DNA helicase MCM9 (MCM9), Homo sapiens

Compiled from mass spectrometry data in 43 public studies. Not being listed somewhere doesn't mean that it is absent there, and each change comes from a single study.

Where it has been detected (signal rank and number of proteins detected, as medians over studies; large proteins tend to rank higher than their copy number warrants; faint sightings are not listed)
* 22Rv1 cells | rank 2900 of 7300 (1 study)
* germinal vesicle oocytes | rank 3000 of 6000 (1 study)
* D283 Med cells | rank 3900 of 9600 (1 study)
* 2-cell embryo | rank 3500 of 6100 (1 study)
* iPSC-derived dopaminergic neurons | rank 4300 of 8800 (1 study)
* blastocyst | rank 3500 of 5800 (1 study)
* NCI-H660 cells | rank 5000 of 9500 (1 study)
* Flp-In T-REx 293 cells | rank 5000 of 8300 (1 study)
* HEK293T cells | rank 5100 of 8100 (9 studies, middle half 2900 to 5500)
* melanoma | rank 5000 of 7300 (1 study)
* PC-3 cells | rank 5600 of 9000 (1 study)
* Huh7 cells | rank 6200 of 11000 (1 study)
* KCNR cells | rank 5600 of 8700 (1 study)
* Mast97 cells | rank 5600 of 8700 (1 study)
* MAST109 cells | rank 5700 of 8700 (1 study)
* HCT116 cells | rank 6100 of 9700 (2 studies, 5200 to 7100)
* OCI-Ly1 cells | rank 5500 of 7900 (1 study)
* HEK293 cells | rank 5800 of 8700 (3 studies, 4900 to 6700)
* SH-SY5Y cells | rank 5900 of 8700 (1 study)
* 1321N1 cells | rank 6900 of 11000 (1 study)
* SK-MEL-28 cells | rank 7500 of 11000 (1 study)

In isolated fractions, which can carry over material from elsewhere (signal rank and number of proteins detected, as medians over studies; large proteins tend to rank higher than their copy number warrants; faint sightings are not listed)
* HEK293 cells, Sarkosyl-soluble fraction | rank 800 of 3300 (1 study)

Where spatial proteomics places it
* nucleus | NCI-H1975 cells, NCI-H2009 cells, Flp-In 293 cells, HEK293 cells
* nucleosol | HCC827 cells, MCF7 cells, NCI-H322 cells

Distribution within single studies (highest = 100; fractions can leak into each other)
* HCC1937 cells 100, MCF7 cells 82, LCC2 cells 72, HCC1187 cells 69, down to BT-549 cells 44
* CAL-51 cells 100, MCF7 cells 65, T47D cells 55, HCC1143 cells 55, down to BT-20 cells 42
* MDA-MB-453 cells 100, MDA-MB-468 cells 98, HCC1937 cells 79, MDA-MB-231 cells 63, down to SUM185PE cells 47

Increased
* early-stage non-small cell lung cancer tumours; squamous cell carcinoma vs adenocarcinoma: 1.3× (n=32)
* early-stage non-small cell lung cancer tumours; large cell neuroendocrine carcinoma vs adenocarcinoma: 2.1× (n=10)

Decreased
* human HCT-116 colon cancer cells; CB039 (24 h) vs DMSO: 1.6× (n=4)
* human HEK293T cells; DMAC1 knockout vs wild type: quantified only in wild type (n=3)
* H9 human embryonic stem cells differentiating into induced neurons by NGN2 induction; day 2 vs day 0 of neuronal differentiation: 1.4× (n=2)
* H9 human embryonic stem cells differentiating into induced neurons by NGN2 induction; day 4 vs day 0 of neuronal differentiation: 1.5× (n=2)
* H9 human embryonic stem cells differentiating into induced neurons by NGN2 induction; day 6 vs day 0 of neuronal differentiation: 1.4× (n=2)
* H9 human embryonic stem cells differentiating into induced neurons by NGN2 induction; day 8 vs day 0 of neuronal differentiation: 1.7× (n=2); this study has 2 more such comparisons
* human PaTu-8988T pancreatic cancer cells; 5 uM brequinar (24 h) vs DMSO: 1.3× (n=3)
* human PC3 cells; compound T (48 h) vs DMSO: quantified only in PC3 DMSO (n=3)

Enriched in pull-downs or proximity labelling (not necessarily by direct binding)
* human 293T cells; organic solvent extraction followed by Ti4+-IMAC capture vs total cell lysate: quantified only in Ti4+-IMAC capture (n=3)
* streptavidin-bead pull-downs from human HEK293T cell lysate; nucleosome pull-down vs empty beads: quantified only in nucleosome (n=3)
* streptavidin pull-downs of biotinylated proteins from human HEK293T cells expressing miniTurbo fusions; MAFG miniTurbo pull-down (DMSO) vs NLS-miniTurbo control: quantified only in MAFG DMSO (n=2)

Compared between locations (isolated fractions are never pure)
* Homo sapiens HEK293F cells; nuclear fraction vs cytoplasmic fraction: quantified only in nucleus input (n=4)
* human HEK293T cells expressing cleavable epitope-tagged SEC61b; microsomes vs cell lysate: 1.5× lower (n=3)

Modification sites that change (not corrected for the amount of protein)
* K1013 acetylation (Q9NXL9): human JJN3 multiple myeloma cells; KANSL2 knockout vs wild type: 1.5× lower (n=4)
* S1103 phosphorylation (Q9NXL9): human BL-2 Burkitt lymphoma cells; 30 min anti-IgM stimulation vs unstimulated, both with DMSO solvent: 1.9× higher (n=2)
* S1109 phosphorylation (Q9NXL9): human PANC-1 pancreatic carcinoma cells; vvDD-IL2 vaccinia virus infection vs mock: 1.8× higher (n=4)
* S571 phosphorylation (Q9NXL9): human ML-1 cells; 10% serum (10 min) vs untreated: 1.6× lower (n=4)
* S762 phosphorylation (Q9NXL9): human PANC-1 pancreatic carcinoma cells; vvDD-IL2 vaccinia virus infection vs mock: 1.7× lower (n=4)
* S762 phosphorylation (Q9NXL9): human RPE-1 retinal pigment epithelial cells; DYRK1A(WT)-SFB overexpression vs parental: 2.9× lower (n=4)
* S762 phosphorylation (Q9NXL9): human RPE-1 retinal pigment epithelial cells; kinase-dead DYRK1A(K188R)-SFB vs wild-type DYRK1A-SFB overexpression: 2.5× higher (n=4)
* S915 phosphorylation (Q9NXL9): human MIA PaCa-2 pancreatic cancer cells; MRTX1257 (24 h) vs DMSO: 1.5× lower (n=4)
* S915 phosphorylation (Q9NXL9): human pluripotent stem cells differentiating into cerebral organoids; 8 days vs 0 min of differentiation: 1.4× lower (n=4)
* S934 phosphorylation (Q9NXL9): human BT-474 cells; 10% serum (10 min) vs untreated: 12× lower (n=4)
* S952 phosphorylation (Q9NXL9): human BL-2 Burkitt lymphoma cells; 30 min anti-IgM stimulation vs unstimulated, both with DMSO solvent: 2.9× lower (n=2)
* S952 phosphorylation (Q9NXL9): human PANC-1 pancreatic carcinoma cells; vvDD-IL2 vaccinia virus infection vs mock: 2.1× lower (n=4)
* S952 phosphorylation (Q9NXL9): human pluripotent stem cells differentiating into cerebral organoids; 4 days vs 0 min of differentiation: 1.4× lower (n=4)
* S952 phosphorylation (Q9NXL9): human pluripotent stem cells differentiating into cerebral organoids; 8 days vs 0 min of differentiation: 1.5× lower (n=4)
* T1110 phosphorylation (Q9NXL9): human BL-2 Burkitt lymphoma cells; 30 min anti-IgM stimulation vs unstimulated, both with DMSO solvent: 2.8× higher (n=2)